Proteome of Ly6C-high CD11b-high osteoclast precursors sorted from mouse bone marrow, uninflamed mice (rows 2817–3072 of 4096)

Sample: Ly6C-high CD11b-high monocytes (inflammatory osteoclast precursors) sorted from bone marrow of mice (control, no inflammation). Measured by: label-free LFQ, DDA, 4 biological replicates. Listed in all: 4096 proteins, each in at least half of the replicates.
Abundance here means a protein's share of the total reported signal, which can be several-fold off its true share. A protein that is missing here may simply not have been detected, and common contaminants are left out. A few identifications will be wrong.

2817. Nhlrc2 [Q8BZW8]	15 ppm
2818. Hypk [Q9CR41]	15 ppm
2819. Pop1 [Q8K205]	15 ppm
2820. Pigt [Q8BXQ2]	15 ppm
2821. Cdipt [Q8VDP6]	15 ppm
2822. Dhx29 [Q6PGC1]	15 ppm
2823. Naa25 [Q8BWZ3]	15 ppm
2824. Cyth1 [Q9QX11]	15 ppm
2825. Ddx27 [Q921N6]	15 ppm
2826. Ufsp2 [Q99K23]	15 ppm
2827. Chchd6 [Q91VN4]	15 ppm
2828. Chmp2b [Q8BJF9]	15 ppm
2829. Mrpl22 [Q8BU88]	15 ppm, found in 3 of 4
2830. Klf13 [Q9JJZ6]	15 ppm
2831. Nup88 [Q8CEC0]	15 ppm
2832. Dhx58 [Q99J87]	15 ppm
2833. Exoc5 [Q3TPX4]	15 ppm
2834. Csnk2a2 [O54833]	15 ppm
2835. Maea [Q4VC33]	15 ppm
2836. Cdk9 [Q99J95]	15 ppm
2837. Nufip2 [Q5F2E7]	15 ppm
2838. Stxbp5 [Q8K400]	15 ppm
2839. Dcaf7 [P61963]	15 ppm, found in 3 of 4
2840. Lig3 [P97386]	15 ppm
2841. Brox [Q8K2Q7]	15 ppm
2842. Rab9a [Q9R0M6]	15 ppm
2843. Ppp2r5e [Q61151]	15 ppm
2844. Plbd2 [Q3TCN2]	15 ppm
2845. Cebpg [P53568]	15 ppm, found in 3 of 4
2846. Cog5 [Q8C0L8]	15 ppm
2847. Dhx36 [Q8VHK9]	15 ppm
2848. Ss18 [Q62280]	15 ppm, found in 2 of 4
2849. Stub1 [Q9WUD1]	15 ppm
2850. Ssna1 [Q9JJ94]	15 ppm
2851. Slc1a5 [P51912]	15 ppm, found in 3 of 4
2852. Mta1 [Q8K4B0]	15 ppm
2853. Lrch3 [Q8BVU0]	15 ppm
2854. Usp25 [P57080]	15 ppm, found in 3 of 4
2855. Sgk3 [Q9ERE3]	15 ppm
2856. Pus10 [Q9D3U0]	15 ppm
2857. Cyp20a1 [Q8BKE6]	15 ppm
2858. Mtor [Q9JLN9]	15 ppm
2859. Cnp [P16330]	15 ppm
2860. Rps6ka4 [Q9Z2B9]	15 ppm
2861. Clec4a [Q9QZ15]	14 ppm
2862. Rbm26 [Q6NZN0]	14 ppm
2863. Exosc1 [Q9DAA6]	14 ppm
2864. Cdc42se2 [Q8BGH7]	14 ppm
2865. Pigk [Q9CXY9]	14 ppm, found in 3 of 4
2866. Pi4ka [E9Q3L2]	14 ppm
2867. Ppa2 [Q91VM9]	14 ppm
2868. Wdr11 [Q8K1X1]	14 ppm
2869. Man2b2 [O54782]	14 ppm
2870. Mrps5 [Q99N87]	14 ppm
2871. Cops8 [Q8VBV7]	14 ppm
2872. Tprg1l [Q9DBS2]	14 ppm
2873. Unc119 [Q9Z2R6]	14 ppm
2874. Slc9a1 [Q61165]	14 ppm
2875. Washc4 [Q3UMB9]	14 ppm
2876. Pum1 [Q80U78]	14 ppm
2877. Sephs2 [P97364]	14 ppm
2878. Pid1 [Q3UBG2]	14 ppm
2879. Smyd5 [Q3TYX3]	14 ppm
2880. Pelo [Q80X73]	14 ppm
2881. Ccr1 [P51675]	14 ppm, found in 3 of 4
2882. Man1a1 [P45700]	14 ppm
2883. Bckdk [O55028]	14 ppm, found in 3 of 4
2884. Rnf25 [Q9QZR0]	14 ppm
2885. Atf7ip [Q7TT18]	14 ppm
2886. Ppih [Q9D868]	14 ppm
2887. Pofut1 [Q91ZW2]	14 ppm
2888. Parp3 [Q3ULW8]	14 ppm
2889. Inpp5b [Q8K337]	14 ppm, found in 3 of 4
2890. Pak1ip1 [Q9DCE5]	14 ppm
2891. Sars2 [Q9JJL8]	14 ppm
2892. Siglec1 [Q62230]	14 ppm
2893. Pbxip1 [Q3TVI8]	14 ppm
2894. Coro2a [Q8C0P5]	14 ppm
2895. Thap11 [Q9JJD0]	14 ppm
2896. Galnt1 [O08912]	14 ppm
2897. Ak3 [Q9WTP7]	14 ppm
2898. Gnl2 [Q99LH1]	14 ppm
2899. Plekhf2 [Q91WB4]	14 ppm
2900. Ezh2 [Q61188]	14 ppm
2901. Eif2b3 [B1AUN2]	14 ppm
2902. Znf512 [Q69Z99]	14 ppm
2903. Spast [Q9QYY8]	14 ppm
2904. Snx4 [Q91YJ2]	14 ppm
2905. Rpl7l1 [Q9D8M4]	14 ppm
2906. Scamp1 [Q8K021]	14 ppm
2907. Ccdc86 [Q9JJ89]	14 ppm
2908. Bola1 [Q9D8S9]	14 ppm
2909. Rbms1 [Q91W59]	14 ppm
2910. Ccz1 [Q8C1Y8]	14 ppm
2911. Akr1c13 [Q8VC28]	14 ppm
2912. Tubb6 [Q922F4]	14 ppm, found in 3 of 4
2913. Nup58 [Q8R332]	14 ppm
2914. Trappc9 [Q3U0M1]	14 ppm
2915. Ftsj3 [Q9DBE9]	14 ppm, found in 3 of 4
2916. Nudt3 [Q9JI46]	14 ppm, found in 3 of 4
2917. Kat7 [Q5SVQ0]	14 ppm
2918. Pik3r4 [Q8VD65]	14 ppm
2919. P10404 MLV-related proviral Env polyprotein	14 ppm
2920. Cwc27 [Q3TKY6]	14 ppm
2921. Uba3 [Q8C878]	14 ppm
2922. Eif4g3 [Q80XI3]	14 ppm
2923. Hbs1l [Q69ZS7]	14 ppm
2924. Sec24a [Q3U2P1]	13 ppm, found in 3 of 4
2925. Htt [P42859]	13 ppm
2926. Sap30 [O88574]	13 ppm
2927. Ube4a [E9Q735]	13 ppm
2928. Nop16 [Q9CPT5]	13 ppm
2929. Sell [P18337]	13 ppm
2930. Cnot11 [Q9CWN7]	13 ppm
2931. Foxp1 [P58462]	13 ppm
2932. Ndufv3 [Q8BK30]	13 ppm, found in 3 of 4
2933. Bms1 [Q6PGF5]	13 ppm
2934. Armc10 [Q9D0L7]	13 ppm
2935. Ralgapb [Q8BQZ4]	13 ppm
2936. Arid2 [E9Q7E2]	13 ppm
2937. Chaf1a [Q9QWF0]	13 ppm
2938. Exosc2 [Q8VBV3]	13 ppm
2939. Scyl1 [Q9EQC5]	13 ppm
2940. Utp20 [Q5XG71]	13 ppm
2941. Abca3 [Q8R420]	13 ppm
2942. Cox7a2 [P48771]	13 ppm
2943. Dbr1 [Q923B1]	13 ppm
2944. Myl12a [Q6ZWQ9]	13 ppm
2945. Exosc4 [Q921I9]	13 ppm
2946. Pml [Q60953]	13 ppm
2947. Vamp7 [P70280]	13 ppm
2948. Golt1b [Q9CR60]	13 ppm
2949. Nfyc [P70353]	13 ppm, found in 3 of 4
2950. Znf622 [Q91VY9]	13 ppm, found in 3 of 4
2951. B4galt1 [P15535]	13 ppm
2952. Ccnt1 [Q9QWV9]	13 ppm
2953. Gpkow [Q56A08]	13 ppm
2954. Dennd4b [Q3U1Y4]	13 ppm
2955. Rbbp6 [P97868]	13 ppm
2956. Prpf38a [Q4FK66]	13 ppm, found in 3 of 4
2957. Bptf [A2A654]	13 ppm
2958. Q9D937 Uncharacterized protein C11orf98 homolog	13 ppm
2959. Phf8 [Q80TJ7]	13 ppm
2960. Scyl3 [Q9DBQ7]	13 ppm
2961. Napg [Q9CWZ7]	13 ppm
2962. Eipr1 [Q8K0G5]	13 ppm
2963. Mboat7 [Q8CHK3]	13 ppm
2964. Ceacam1 [P31809]	13 ppm
2965. Pla2g15 [Q8VEB4]	13 ppm
2966. Scyl2 [Q8CFE4]	13 ppm
2967. Vps26c [O35075]	13 ppm
2968. Fxr2 [Q9WVR4]	13 ppm
2969. Hsdl1 [Q8BTX9]	13 ppm
2970. Fam136a [Q9CR98]	13 ppm, found in 3 of 4
2971. Dip2b [Q3UH60]	13 ppm
2972. Tbk1 [Q9WUN2]	13 ppm
2973. Gnas [Q6R0H7]	13 ppm
2974. Parvb [Q9ES46]	13 ppm
2975. Kif13b [A0A286YCV9]	13 ppm
2976. Q3TQI7 Splicing factor C9orf78 homolog	13 ppm
2977. Nup43 [P59235]	13 ppm
2978. Scaf8 [Q6DID3]	13 ppm
2979. Npl [Q9DCJ9]	13 ppm
2980. Smarca2 [Q6DIC0]	13 ppm
2981. Tiam1 [Q60610]	13 ppm
2982. Ppm1b [P36993]	13 ppm
2983. Ube2q1 [Q7TSS2]	13 ppm, found in 3 of 4
2984. Ddx41 [Q91VN6]	13 ppm, found in 3 of 4
2985. Trappc8 [E9PWG2]	13 ppm
2986. Ndufa3 [Q9CQ91]	13 ppm, found in 2 of 4
2987. Clpx [Q9JHS4]	13 ppm
2988. Ndufaf7 [Q9CWG8]	13 ppm
2989. Pde2a [Q922S4]	13 ppm
2990. Morf4l1 [P60762]	13 ppm, found in 3 of 4
2991. Lzic [Q8K3C3]	13 ppm
2992. Casp6 [O08738]	13 ppm
2993. Tnfaip2 [Q61333]	13 ppm
2994. Vps53 [Q8CCB4]	13 ppm
2995. Mpi [Q924M7]	13 ppm
2996. Cyb5r1 [Q9DB73]	13 ppm
2997. Champ1 [Q8K327]	13 ppm
2998. Cep170 [Q6A065]	13 ppm
2999. Thumpd3 [P97770]	13 ppm
3000. Slc16a1 [P53986]	12 ppm
3001. Lima1 [Q9ERG0]	12 ppm
3002. Cers5 [Q9D6K9]	12 ppm
3003. Ylpm1 [Q9R0I7]	12 ppm
3004. Pacs1 [Q8K212]	12 ppm
3005. Trappc5 [Q9CQA1]	12 ppm, found in 3 of 4
3006. Cd84 [Q18PI6]	12 ppm
3007. Stat2 [Q9WVL2]	12 ppm
3008. Utp23 [Q9CX11]	12 ppm
3009. Slc12a9 [Q99MR3]	12 ppm
3010. Vps35l [Q8BWQ6]	12 ppm
3011. Ppp3r1 [Q63810]	12 ppm
3012. Aim2 [Q91VJ1]	12 ppm
3013. Atxn3 [Q9CVD2]	12 ppm
3014. Spag9 [Q58A65]	12 ppm
3015. Rasal3 [Q8C2K5]	12 ppm
3016. Gabarapl2 [P60521]	12 ppm
3017. Wbp2 [P97765]	12 ppm
3018. Nt5dc1 [Q8C5P5]	12 ppm
3019. Rab3gap2 [Q8BMG7]	12 ppm
3020. Setd3 [Q91WC0]	12 ppm
3021. Shcbp1 [Q9Z179]	12 ppm, found in 3 of 4
3022. Tifab [Q8JZM6]	12 ppm
3023. Dus3l [Q91XI1]	12 ppm
3024. Nsmce2 [Q91VT1]	12 ppm, found in 3 of 4
3025. Vps18 [Q8R307]	12 ppm
3026. Gabpb2 [P81069]	12 ppm
3027. Cnot2 [Q8C5L3]	12 ppm
3028. Emg1 [O35130]	12 ppm
3029. Gpalpp1 [Q69ZC8]	12 ppm
3030. Smarcal1 [Q8BJL0]	12 ppm, found in 3 of 4
3031. Pin1 [Q9QUR7]	12 ppm
3032. Cers2 [Q924Z4]	12 ppm, found in 3 of 4
3033. Dap [Q91XC8]	12 ppm
3034. Mrps6 [P58064]	12 ppm
3035. Cog2 [Q921L5]	12 ppm
3036. Pef1 [Q8BFY6]	12 ppm
3037. Tifa [Q793I8]	12 ppm
3038. Scarb2 [O35114]	12 ppm
3039. Tf [Q921I1]	12 ppm
3040. Man1b1 [A2AJ15]	12 ppm
3041. Gabpb1 [Q00420]	12 ppm, found in 3 of 4
3042. Gpaa1 [Q9WTK3]	12 ppm
3043. Sts [P50427]	12 ppm
3044. Kmt2d [Q6PDK2]	12 ppm
3045. Npc1 [O35604]	12 ppm
3046. Ccdc51 [Q3URS9]	12 ppm, found in 3 of 4
3047. Mrps23 [Q8VE22]	12 ppm
3048. Golgb1 [E9PVZ8]	12 ppm, found in 3 of 4
3049. Mphosph10 [Q810V0]	12 ppm
3050. Irf9 [Q61179]	12 ppm, found in 3 of 4
3051. Hvcn1 [Q3U2S8]	12 ppm
3052. Exoc2 [Q9D4H1]	12 ppm
3053. Ncor1 [Q60974]	12 ppm
3054. Mideas [E9Q2I4]	12 ppm
3055. Mtnd4 [P03911]	12 ppm
3056. Rnf20 [Q5DTM8]	12 ppm, found in 3 of 4
3057. Zfx [P17012]	12 ppm
3058. Ehmt1 [Q5DW34]	12 ppm
3059. Vps33a [Q9D2N9]	12 ppm
3060. Gnaq [P21279]	12 ppm
3061. Cetn2 [Q9R1K9]	12 ppm
3062. Efl1 [Q8C0D5]	12 ppm
3063. Nsd2 [Q8BVE8]	12 ppm
3064. Sel1l [Q9Z2G6]	12 ppm
3065. Ufm1 [P61961]	12 ppm
3066. Zfp36l2 [P23949]	12 ppm
3067. Wdr46 [Q9Z0H1]	12 ppm
3068. Phf3 [B2RQG2]	12 ppm
3069. Hccs [P53702]	11 ppm
3070. Fig4 [Q91WF7]	11 ppm
3071. Tmcc1 [Q69ZZ6]	11 ppm, found in 3 of 4
3072. Vps33b [P59016]	11 ppm